Soluble proteome of an Arabidopsis thaliana PSB-L cell suspension culture (1 to 299 of 5995)

Four-day-old Arabidopsis thaliana PSB-L suspension cells were lysed by repeated freeze-thawing and grinding. The lysate was cleared by high-speed centrifugation, and the soluble proteins were digested with trypsin and fractionated at high pH before mass spectrometry. This run served as a test for a study that used cellular thermal shift profiling to find the proteins bound by bikinin, an inhibitor of the plant GSK3-like kinases that act as negative regulators of brassinosteroid signalling. How this particular sample was treated is not stated.

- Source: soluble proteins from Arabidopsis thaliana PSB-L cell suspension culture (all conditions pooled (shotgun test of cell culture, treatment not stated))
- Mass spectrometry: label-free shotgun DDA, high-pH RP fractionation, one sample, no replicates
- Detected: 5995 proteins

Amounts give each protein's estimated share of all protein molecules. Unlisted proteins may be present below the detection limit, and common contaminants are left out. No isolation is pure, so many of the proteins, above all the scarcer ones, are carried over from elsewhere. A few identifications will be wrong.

Rank,Symbol,Description,Amount (%)
1,GAPC1,"Glyceraldehyde-3-phosphate dehydrogenase GAPC1, cytosolic",1.9
2,APX1,"L-ascorbate peroxidase 1, cytosolic",0.96
3,METK4,S-adenosylmethionine synthase 4,0.95
4,TRX3,Thioredoxin H3,0.93
5,FBA8,"Fructose-bisphosphate aldolase 8, cytosolic",0.93
6,ADH1,Alcohol dehydrogenase class-P,0.84
7,PGK3,"Phosphoglycerate kinase 3, cytosolic",0.74
8,CTIMC,"Triosephosphate isomerase, cytosolic",0.73
9,At1g53240,"Malate dehydrogenase 1, mitochondrial",0.69
10,LOS1,Elongation factor 2,0.63
11,FSD1,"Superoxide dismutase [Fe] 1, chloroplastic",0.59
12,TUBB3/TUBB2,Tubulin beta-3 chain,0.59
13,RPP1B,Large ribosomal subunit protein P1z,0.52
14,FD3,"Ferredoxin-3, chloroplastic",0.52
15,HSP90-2,Heat shock protein 90-2,0.5
16,HS1,Stress-response A/B barrel domain-containing protein HS1,0.46
17,MDH2,"Malate dehydrogenase 2, cytoplasmic",0.46
18,ACT7,Actin-7,0.45
19,ACO3,"Aconitate hydratase 3, mitochondrial",0.45
20,HSP70-1,Heat shock 70 kDa protein 1,0.44
21,PRXIIB,Peroxiredoxin-2B,0.43
22,A2/A4/A3/…,Elongation factor 1-alpha 2,0.43
23,TUBA4/TUBA2,Tubulin alpha-4 chain,0.43
24,ASP2,"Aspartate aminotransferase, cytoplasmic isozyme 1",0.42
25,CPN20,"20 kDa chaperonin, chloroplastic",0.4
26,CYP19-1,Peptidyl-prolyl cis-trans isomerase CYP19-1,0.4
27,TCTP1,Translationally-controlled tumor protein 1,0.39
28,RPL9B,Large ribosomal subunit protein uL6z/uL6y,0.38
29,At3g47520,"Malate dehydrogenase, chloroplastic",0.38
30,ENO2,Bifunctional enolase 2/transcriptional activator,0.37
31,NDK1,Nucleoside diphosphate kinase 1,0.36
32,RPP1C,Large ribosomal subunit protein P1y,0.36
33,At1g57720,Probable elongation factor 1-gamma 2,0.35
34,RPSaA,Small ribosomal subunit protein uS2z,0.34
35,RPS27A/RPS27B,Small ribosomal subunit protein eS27z,0.34
36,GRF3,14-3-3-like protein GF14 psi,0.34
37,At3g58610,"Ketol-acid reductoisomerase, chloroplastic",0.34
38,MS1,5-methyltetrahydropteroyltriglutamate--homocysteine methyltransferase 1,0.32
39,FBA6,"Fructose-bisphosphate aldolase 6, cytosolic",0.32
40,NTR2,Thioredoxin reductase 2,0.32
41,SAM2,S-adenosylmethionine synthase 2,0.32
42,At2g20420,"Succinate--CoA ligase [ADP-forming] subunit beta, mitochondrial",0.32
43,RAN1/RAN3/RAN2,GTP-binding nuclear protein Ran-1,0.32
44,CDC48A,Cell division control protein 48 homolog A,0.32
45,At3g62530,ARM repeat superfamily protein,0.31
46,TKL-1,"Transketolase-1, chloroplastic",0.3
47,RPL5A,Large ribosomal subunit protein uL18z,0.29
48,AHB1,Anaerobic nitrite reductase AHB1,0.29
49,P23-1,Co-chaperone protein p23-1,0.28
50,ELF5A-2,Eukaryotic translation initiation factor 5A-2,0.28
51,At5g19510,Elongation factor 1-beta 2,0.28
52,CSY4,"Citrate synthase 4, mitochondrial",0.28
53,MOD1,"Enoyl-[acyl-carrier-protein] reductase [NADH], chloroplastic",0.28
54,RGP2,UDP-arabinopyranose mutase 2,0.28
55,GRXC2,Glutaredoxin-C2,0.27
56,At5g19440,At5g19440,0.27
57,RPS5A,Small ribosomal subunit protein uS7z,0.26
58,TUBB4,Tubulin beta-4 chain,0.26
59,RH56/RH15,DEAD-box ATP-dependent RNA helicase 56,0.25
60,POP2,"Gamma-aminobutyrate transaminase POP2, mitochondrial",0.24
61,HDT2,Histone deacetylase HDT2,0.24
62,GRF4,14-3-3-like protein GF14 phi,0.23
63,NADP-ME2,NADP-dependent malic enzyme 2,0.23
64,LYSA2,"Diaminopimelate decarboxylase 2, chloroplastic",0.23
65,PCK1,Phosphoenolpyruvate carboxykinase (ATP) 1,0.23
66,At5g08690/At5g08670/At5g08680,"ATP synthase subunit beta-2, mitochondrial",0.23
67,AKR2B,Ankyrin repeat domain-containing protein 2B,0.22
68,UBC2/UBC1,Ubiquitin-conjugating enzyme E2 2,0.22
69,RBG2,"Glycine-rich RNA-binding protein 2, mitochondrial",0.22
70,CAM4/CAM1,Calmodulin-4,0.22
71,At5g08300,"Succinate--CoA ligase [ADP-forming] subunit alpha-1, mitochondrial",0.22
72,CYS1,Cysteine proteinase inhibitor 1,0.22
73,GSTU19,Glutathione S-transferase U19,0.21
74,RPS9B,Small ribosomal subunit protein uS4z,0.21
75,ARP1,Large ribosomal subunit protein uL3z,0.21
76,GDI2,Guanosine nucleotide diphosphate dissociation inhibitor 2,0.21
77,RPS18A,Small ribosomal subunit protein uS13z/uS13y/uS13x,0.21
78,ANN1,Annexin D1,0.21
79,HSP70-14,Heat shock 70 kDa protein 14,0.21
80,RCA,"Ribulose bisphosphate carboxylase/oxygenase activase, chloroplastic",0.2
81,RPS4A/RPS4B,Small ribosomal subunit protein eS4z,0.2
82,SHM4,Serine hydroxymethyltransferase 4,0.2
83,ADK1,Adenosine kinase 1,0.2
84,CYP18-4,Peptidyl-prolyl cis-trans isomerase CYP18-4,0.19
85,SAHH1,Adenosylhomocysteinase 1,0.19
86,TUBA3/TUBA5,Tubulin alpha-3 chain,0.19
87,RPP1A,Large ribosomal subunit protein P1w,0.19
88,CCT2,T-complex protein 1 subunit beta,0.19
89,At3g17020,AT3g17020/K14A17_14,0.19
90,CRT1,Calreticulin-1,0.19
91,RPS14B,Small ribosomal subunit protein uS11y,0.18
92,RACK1C,Small ribosomal subunit protein RACK1x,0.18
93,METK3,S-adenosylmethionine synthase 3,0.18
94,TIF3I1,Eukaryotic translation initiation factor 3 subunit I,0.18
95,NTF2B,Nuclear transport factor 2B,0.18
96,HSP90-5,"Heat shock protein 90-5, chloroplastic",0.18
97,IMPA2,Importin subunit alpha-2,0.18
98,HINT1,Adenylylsulfatase HINT1,0.18
99,GDH2,Glutamate dehydrogenase 2,0.17
100,FBA1,"Fructose-bisphosphate aldolase 1, chloroplastic",0.17
101,HSP70-9,"Heat shock 70 kDa protein 9, mitochondrial",0.17
102,CYS6,Cysteine proteinase inhibitor 6,0.17
103,AER,NADPH-dependent oxidoreductase 2-alkenal reductase,0.17
104,RPS10A,Small ribosomal subunit protein eS10z,0.16
105,At3g24170,"Glutathione reductase, cytosolic",0.16
106,APXS,"L-ascorbate peroxidase S, chloroplastic/mitochondrial",0.16
107,FDH1,"Formate dehydrogenase, chloroplastic/mitochondrial",0.16
108,TIF4A-2,Eukaryotic initiation factor 4A-2,0.16
109,KAS1,"3-oxoacyl-[acyl-carrier-protein] synthase I, chloroplastic",0.16
110,GRF6,14-3-3-like protein G-BOX factor 14 lambda,0.16
111,PGM2,"Probable 2,3-bisphosphoglycerate-independent phosphoglycerate mutase 2",0.16
112,At2g31390,Probable fructokinase-1,0.16
113,RPS10B,Small ribosomal subunit protein eS10y,0.16
114,At1g30230,Elongation factor 1-delta 1,0.16
115,At1g14810,aspartate-semialdehyde dehydrogenase,0.15
116,RPS3AA,Small ribosomal subunit protein eS1z,0.15
117,UXS5,UDP-glucuronic acid decarboxylase 5,0.15
118,NAP1;2,Nucleosome assembly protein 1;2,0.15
119,APT3,Adenine phosphoribosyltransferase 3,0.15
120,IMDH2,"3-isopropylmalate dehydrogenase 2, chloroplastic",0.15
121,HSP70-10,"Heat shock 70 kDa protein 10, mitochondrial",0.15
122,SUS1,Sucrose synthase 1,0.15
123,PRF1,Profilin-1,0.15
124,RPS7C,Small ribosomal subunit protein eS7x,0.15
125,RPP0B,Large ribosomal subunit protein uL10y,0.15
126,TIM13,Mitochondrial import inner membrane translocase subunit TIM13,0.15
127,At5g12110,Elongation factor 1-beta 1,0.15
128,ALDH10A9,"Aminoaldehyde dehydrogenase ALDH10A9, peroxisomal",0.14
129,PDH2,"Pyruvate dehydrogenase E1 component subunit beta-1, mitochondrial",0.14
130,CBSX3,"CBS domain-containing protein CBSX3, mitochondrial",0.14
131,RPS2B/RPS2A,Small ribosomal subunit protein uS5y/uS5u/uS5v,0.14
132,VTC4,Inositol-phosphate phosphatase,0.14
133,FBA3,"Fructose-bisphosphate aldolase 3, chloroplastic",0.14
134,GRF5,14-3-3-like protein GF14 upsilon,0.14
135,CPN60A1,"Chaperonin 60 subunit alpha 1, chloroplastic",0.14
136,ADF3,Actin-depolymerizing factor 3,0.14
137,At4g27450,AT4g27450/F27G19_50,0.14
138,BIP2,Heat shock 70 kDa protein BIP2,0.14
139,RPS28A,Small ribosomal subunit protein eS28z/eS28y,0.14
140,At2g36580,Pyruvate kinase,0.14
141,RPL4A,Large ribosomal subunit protein uL4z,0.14
142,PDC1,Pyruvate decarboxylase 1,0.14
143,ACBP6,Acyl-CoA-binding domain-containing protein 6,0.14
144,RBG7,Glycine-rich RNA-binding protein 7,0.13
145,NIR1,"Ferredoxin--nitrite reductase, chloroplastic",0.13
146,ADH2,Alcohol dehydrogenase class-3,0.13
147,EIF6-2,Eukaryotic translation initiation factor 6-2,0.13
148,IIL1,"3-isopropylmalate dehydratase large subunit, chloroplastic",0.13
149,At2g32520,Alpha/beta-Hydrolases superfamily protein,0.13
150,LEA26,At2g44060,0.13
151,TSA1,"Tryptophan synthase alpha chain, chloroplastic",0.13
152,TUFA,"Elongation factor Tu, mitochondrial",0.13
153,FBA4,"Fructose-bisphosphate aldolase 4, cytosolic",0.13
154,IMPA3,Importin subunit alpha-3,0.13
155,CPN60,"Chaperonin CPN60, mitochondrial",0.13
156,CYP18-3,Peptidyl-prolyl cis-trans isomerase CYP18-3,0.13
157,UBC10/UBC9/UBC8/…,Ubiquitin-conjugating enzyme E2 10,0.13
158,At2g21250,NAD(P)-linked oxidoreductase superfamily protein,0.12
159,EBP1,ERBB-3 BINDING PROTEIN 1,0.12
160,TRA2,Aldolase-type TIM barrel family protein,0.12
161,TUBB7,Tubulin beta-7 chain,0.12
162,ADF2,Actin-depolymerizing factor 2,0.12
163,RPL7B,Large ribosomal subunit protein uL30y,0.12
164,MSD1,"Superoxide dismutase [Mn] 1, mitochondrial",0.12
165,SKP1A,SKP1-like protein 1A,0.12
166,At5g01650,Tautomerase/MIF superfamily protein,0.12
167,PURA,"Adenylosuccinate synthetase, chloroplastic",0.12
168,RPS12A,Small ribosomal subunit protein eS12z,0.12
169,TKL-2,"Transketolase-2, chloroplastic",0.12
170,PCNA,Proliferating cellular nuclear antigen 1,0.11
171,THRRS,"Threonine--tRNA ligase, mitochondrial 1",0.11
172,At1g30630,Coatomer subunit epsilon-1,0.11
173,PKP2,Plastidial pyruvate kinase 2,0.11
174,RPS16C,Small ribosomal subunit protein uS9x,0.11
175,MDH1,"Malate dehydrogenase 1, cytoplasmic",0.11
176,ARF2-A/ARF2-B/ARF1,ADP-ribosylation factor 2-A,0.11
177,GLN1-1,Glutamine synthetase cytosolic isozyme 1-1,0.11
178,At1g05730,FAM136A-like protein (DUF842),0.11
179,T8B10_110,At3g60450,0.11
180,PBF1,Proteasome subunit beta type-1,0.11
181,At3g62120,"Proline--tRNA ligase, cytoplasmic",0.11
182,At1g63660,GMP synthase [glutamine-hydrolyzing],0.11
183,PLDALPHA1,Phospholipase D alpha 1,0.11
184,RPL7C,Large ribosomal subunit protein uL30x,0.11
185,LPD2,"Dihydrolipoyl dehydrogenase 2, mitochondrial",0.11
186,TIF3F1,Eukaryotic translation initiation factor 3 subunit F,0.11
187,RPS3C,Small ribosomal subunit protein uS3x,0.11
188,ALS,"Acetolactate synthase, chloroplastic",0.11
189,MPA1,Puromycin-sensitive aminopeptidase,0.11
190,RPP2A,Large ribosomal subunit protein P2z,0.11
191,FER3,"Ferritin-3, chloroplastic",0.11
192,GDH1,Glutamate dehydrogenase 1,0.11
193,UBP6,Ubiquitin carboxyl-terminal hydrolase 6,0.11
194,MCD7.8,Pyruvate kinase,0.11
195,DJ1A,Protein DJ-1 homolog A,0.11
196,RPL15A/RPL15B,Large ribosomal subunit protein eL15z,0.11
197,At5g27470,"Serine--tRNA ligase, cytoplasmic",0.11
198,CCT8,T-complex protein 1 subunit theta,0.11
199,PGK1,"Phosphoglycerate kinase 1, chloroplastic",0.11
200,RPL18C,Large ribosomal subunit protein eL18x,0.11
201,IDH1,"Isocitrate dehydrogenase [NAD] regulatory subunit 1, mitochondrial",0.1
202,DHAR2,Glutathione S-transferase DHAR2,0.1
203,UBC13,Ubiquitin-conjugating enzyme E2 13,0.1
204,UGP2,UTP--glucose-1-phosphate uridylyltransferase 2,0.1
205,TIM,"Triosephosphate isomerase, chloroplastic",0.1
206,HSP70-3,Heat shock 70 kDa protein 3,0.1
207,KDSA1,2-dehydro-3-deoxyphosphooctonate aldolase 1,0.1
208,At3g11710,"Lysine--tRNA ligase, cytoplasmic",0.1
209,IAR4,"Pyruvate dehydrogenase E1 component subunit alpha-2, mitochondrial",0.1
210,RPT5A,26S proteasome regulatory subunit 6A homolog A,0.1
211,PRXIIF,"Peroxiredoxin-2F, mitochondrial",0.1
212,IMPA1,Importin subunit alpha-1,0.1
213,UGD3,UDP-glucose 6-dehydrogenase 3,0.1
214,GLX1,Lactoylglutathione lyase GLX1,0.1
215,YchF1,Obg-like ATPase 1,0.1
216,PKP1,"Plastidial pyruvate kinase 1, chloroplastic",0.1
217,IDH5,"Isocitrate dehydrogenase [NAD] catalytic subunit 5, mitochondrial",0.1
218,At2g18110,Elongation factor 1-delta 2,0.099
219,At2g35040,AICARFT/IMPCHase bienzyme family protein,0.099
220,OASA1,Cysteine synthase 1,0.098
221,CICDH,Cytosolic isocitrate dehydrogenase [NADP],0.098
222,ALDH10A8,"Aminoaldehyde dehydrogenase ALDH10A8, chloroplastic",0.097
223,PAF1,Proteasome subunit alpha type-1-A,0.096
224,At1g09640,Probable elongation factor 1-gamma 1,0.096
225,RPT6A,26S proteasome regulatory subunit 8 homolog A,0.096
226,HSBP,Heat shock factor-binding protein,0.096
227,RPL27AB,Large ribosomal subunit protein uL15y,0.096
228,PBG1,Proteasome subunit beta type-4,0.096
229,RPS20A,Small ribosomal subunit protein uS10z/uS10x,0.095
230,At2g40660,"Nucleic acid-binding, OB-fold-like protein",0.095
231,GSTZ1,Glutathione S-transferase Z1,0.093
232,PGD3,"6-phosphogluconate dehydrogenase, decarboxylating 3, chloroplastic",0.093
233,ATJ3,Chaperone protein dnaJ 3,0.093
234,LTA2,"Dihydrolipoyllysine-residue acetyltransferase component 4 of pyruvate dehydrogenase complex, chloroplastic",0.093
235,CYOP,Probable cytosolic oligopeptidase A,0.091
236,GRF1,14-3-3-like protein GF14 chi,0.091
237,ASE1,"Amidophosphoribosyltransferase 1, chloroplastic",0.091
238,TSN1,Ribonuclease TUDOR 1,0.09
239,At4g22670,FAM10 family protein At4g22670,0.09
240,RPL12B,Large ribosomal subunit protein uL11y,0.09
241,RPN12A,26S proteasome non-ATPase regulatory subunit 8 homolog A,0.089
242,At4g24830,"Argininosuccinate synthase, chloroplastic",0.089
243,CAND1,Cullin-associated NEDD8-dissociated protein 1,0.088
244,STR1,"Thiosulfate/3-mercaptopyruvate sulfurtransferase 1, mitochondrial",0.088
245,CCT7,T-complex protein 1 subunit eta,0.088
246,RPS8A,Small ribosomal subunit protein eS8z,0.088
247,RPS12C,Small ribosomal subunit protein eS12y,0.087
248,AAE3,Oxalate--CoA ligase,0.086
249,GRF2,14-3-3-like protein GF14 omega,0.086
250,GRF7,14-3-3-like protein GF14 nu,0.086
251,T12H20.10,Phosphoenolpyruvate carboxylase family protein,0.086
252,TIF3E1,Eukaryotic translation initiation factor 3 subunit E,0.085
253,PDC2,Pyruvate decarboxylase 2,0.085
254,GLN1-3,Glutamine synthetase cytosolic isozyme 1-3,0.085
255,NAP1;1,Nucleosome assembly protein 1;1,0.085
256,RPL30C/RPL30A,Large ribosomal subunit protein eL30x,0.085
257,CCT4,T-complex protein 1 subunit delta,0.085
258,RPP2C,Large ribosomal subunit protein P2x,0.085
259,RPP2E,Large ribosomal subunit protein P2v,0.084
260,RPL11A/RPL11B,Large ribosomal subunit protein uL5z,0.084
261,PGDH1,"D-3-phosphoglycerate dehydrogenase 1, chloroplastic",0.084
262,PDIL2-1,Protein disulfide-isomerase like 2-1,0.083
263,CYP19-3,Peptidyl-prolyl cis-trans isomerase CYP19-3,0.083
264,SHM3,"Serine hydroxymethyltransferase 3, chloroplastic",0.083
265,KAI2,Probable esterase KAI2,0.082
266,At2g02400,NAD(P)-binding Rossmann-fold superfamily protein,0.082
267,RPT3,26S proteasome regulatory subunit 6B homolog,0.082
268,PGM1,"2,3-bisphosphoglycerate-independent phosphoglycerate mutase 1",0.081
269,RPT2A/RPT2B,26S proteasome regulatory subunit 4 homolog A,0.081
270,At2g40290,Eukaryotic translation initiation factor 2 subunit alpha homolog,0.081
271,DUT,Deoxyuridine 5'-triphosphate nucleotidohydrolase,0.081
272,PPC1,Phosphoenolpyruvate carboxylase 1,0.081
273,RPN5A,26S proteasome non-ATPase regulatory subunit 12 homolog A,0.08
274,PAB4,Polyadenylate-binding protein 4,0.08
275,PP2AA2,Serine/threonine-protein phosphatase 2A 65 kDa regulatory subunit A beta isoform,0.08
276,FIB2,rRNA 2'-O-methyltransferase fibrillarin 2,0.079
277,RPN6,26S proteasome non-ATPase regulatory subunit 11 homolog,0.079
278,PHOS32,Universal stress protein PHOS32,0.079
279,GRXS15,"Monothiol glutaredoxin-S15, mitochondrial",0.078
280,PYRE-F,Uridine 5'-monophosphate synthase,0.078
281,PP2A4,Serine/threonine-protein phosphatase PP2A-4 catalytic subunit,0.078
282,VHA-A,V-type proton ATPase catalytic subunit A,0.078
283,SDR1,(+)-neomenthol dehydrogenase,0.078
284,ACT3/ACT1,Actin-3,0.077
285,CCT5,T-complex protein 1 subunit epsilon,0.077
286,T22P22_200,At5g11810,0.077
287,RGP1,UDP-arabinopyranose mutase 1,0.076
288,CPN60B2,"Chaperonin 60 subunit beta 2, chloroplastic",0.076
289,RBP45A,Polyadenylate-binding protein RBP45A,0.076
290,FKBP62,Peptidyl-prolyl cis-trans isomerase FKBP62,0.076
291,At1g70730,"Probable phosphoglucomutase, cytoplasmic 2",0.075
292,At2g44050,"6,7-dimethyl-8-ribityllumazine synthase, chloroplastic",0.074
293,DRT112,"Plastocyanin major isoform, chloroplastic",0.074
294,FKBP12,Peptidyl-prolyl cis-trans isomerase FKBP12,0.074
295,GSA2,"Glutamate-1-semialdehyde 2,1-aminomutase 2, chloroplastic",0.074
296,RPN1A,26S proteasome non-ATPase regulatory subunit 2 homolog A,0.073
297,GAL1,Galactokinase,0.073
298,PMDH1,"Malate dehydrogenase 1, peroxisomal",0.073
299,PAE2,Proteasome subunit alpha type-5-B,0.073

Glycolytic enzymes dominate the top of the list, including cytosolic GAPC1, fructose-bisphosphate aldolase, phosphoglycerate kinase, triosephosphate isomerase and enolase, together with antioxidant proteins such as ascorbate peroxidase 1, thioredoxin H3 and peroxiredoxin-2B. Alcohol dehydrogenase and the nonsymbiotic hemoglobin AHB1, both typical of low-oxygen responses, are also prominent, which is common in dense suspension cultures. Plastid proteins such as ferredoxin-3, Fe superoxide dismutase and CPN20 are present alongside cytosolic translation factors and chaperones.